SCO4199 Heparin-binding hemagglutinin, Streptomyces coelicolor

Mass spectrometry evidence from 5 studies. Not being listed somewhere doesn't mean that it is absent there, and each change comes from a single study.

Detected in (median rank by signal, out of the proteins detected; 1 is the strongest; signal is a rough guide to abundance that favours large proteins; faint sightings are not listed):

* cultured cells; no. 120 of 1900 (4 studies, 13 to 210)

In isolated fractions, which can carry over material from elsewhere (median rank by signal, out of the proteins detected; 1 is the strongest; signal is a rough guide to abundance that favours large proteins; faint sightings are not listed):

* cultured cells, 70S ribosome fraction; no. 76 of 380 (1 study)

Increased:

* 41 h vs 29 h after inoculation (after vs before phosphate depletion), in mycelium of Streptomyces coelicolor M145 from batch fermentations: 1.8x (n=3)
* 65 h vs 33 h after inoculation (after vs before phosphate depletion), in mycelium of Streptomyces coelicolor M1152 from batch fermentations: 1.9x (n=3)
* tetracycline (0.25 µg/ml, 2 h) vs untreated, in wild type, in 70S ribosome fractions from wild-type Streptomyces coelicolor A3(2) cells: 2.9x (n=4)
* wblC deletion vs wild type, both treated with tetracycline, in 70S ribosome fractions from Streptomyces coelicolor A3(2) wblC deletion mutant cells vs 70S ribosome fractions from wild-type Streptomyces coelicolor A3(2) cells: 1.7x (n=4)
* atrA overexpression vs empty vector, both in scbA deletion strain, 27 h, in Streptomyces coelicolor A3(2) scbA deletion strains grown on solid 79NG medium: 2.1x (n=3)

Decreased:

* strain 2H1I vs wild type, in Streptomyces coelicolor colonies grown on SFM agar: 1.6x (n=3)
* strain 9H1A vs wild type, in Streptomyces coelicolor colonies grown on SFM agar: 1.8x (n=3)